## Homo sapiens DISP1 (Protein dispatched homolog 1) [Q96F81]

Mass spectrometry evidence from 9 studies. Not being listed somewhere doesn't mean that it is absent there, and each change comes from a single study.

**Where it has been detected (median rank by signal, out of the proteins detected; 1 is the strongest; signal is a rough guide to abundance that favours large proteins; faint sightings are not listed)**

• renal proximal tubular epithelial cells  no. 5200 of 7500 (1 study)
• renal proximal tubular epithelial cells (Homo sapiens with BK polyomavirus)  no. 5200 of 7500 (1 study)

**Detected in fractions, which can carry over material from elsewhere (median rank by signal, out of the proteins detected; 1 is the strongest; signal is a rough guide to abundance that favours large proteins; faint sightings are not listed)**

• SUP-B15 cells, cell surface  no. 290 of 2300 (1 study)

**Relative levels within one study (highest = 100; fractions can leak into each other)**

• SUP-B15 cells cell surface 100, TOM-1 cells cell surface 26, SEM cells cell surface 2

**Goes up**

• cell surface of human HF-TERT fibroblasts infected with HCMV for 72 h; HCMV lacking UL148 vs wild-type HCMV: 2.1× (n=2)
• human SH-SY5Y neuroblastoma cells; differentiation for 10 days vs undifferentiated, wild type: 1.5× (n=3)

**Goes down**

• human hiPSC-derived Ngn2-induced neurons vs human hiPSCs; Ngn2-induced neurons (18 days) vs hiPSCs: 5.1× (n=2)

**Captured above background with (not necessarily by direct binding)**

• streptavidin pull-downs of miniTurbo proximity labelling in human Flp-In T-REx 293 cells; LYN-miniTurbo pull-down vs GFP-miniTurbo, both DMSO: 5.3× (n=3)
• cell surface of human 293T cells; biotinylated glycoproteins vs non-biotinylated background, TECPR2 mutant cells: quantified only in MUT surface (n=4)

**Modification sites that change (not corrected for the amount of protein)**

• S1350 phosphorylation (Q96F81): human D425 medulloblastoma cells; Prostetin (250 nM, 1 h) vs DMSO, both stimulated with bFGF: 1.6× lower (n=3)
• S1380 phosphorylation (Q96F81): human PANC-1 pancreatic carcinoma cells; vvDD-IL2 vaccinia virus infection vs mock: 1.5× lower (n=4)